# mcu – Calcium uniporter protein, mitochondrial, Danio rerio [Q08BI9]

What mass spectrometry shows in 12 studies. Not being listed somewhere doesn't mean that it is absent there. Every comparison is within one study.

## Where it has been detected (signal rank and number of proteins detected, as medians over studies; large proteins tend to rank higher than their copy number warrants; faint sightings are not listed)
brain [rank 260 of 800 (1 study)]
PAC2 cells [rank 790 of 6400 (1 study)]
sperm [rank 800 of 4700 (1 study)]
larval trunk [rank 1100 of 5700 (1 study)]
embryo [rank 1200 of 5700 (2 studies, 720 to 1700)]
retina [rank 620 of 1300 (1 study)]
larva [rank 1400 of 6000 (1 study)]
atrium [rank 1800 of 5300 (1 study)]
endothelial cells [rank 1300 of 2000 (1 study)]
ventricle [rank 2200 of 5000 (1 study)]
liver [rank 2400 of 5200 (1 study)]

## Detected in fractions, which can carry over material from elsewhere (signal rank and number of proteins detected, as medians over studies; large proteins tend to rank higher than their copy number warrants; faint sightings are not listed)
skeletal muscle, mitochondria [rank 260 of 1100 (1 study)]

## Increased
day 28 (late stationary phase) vs day 4 (early exponential phase) — zebrafish PAC2 embryonic cell line cultured cells — 1.7-fold (n=3)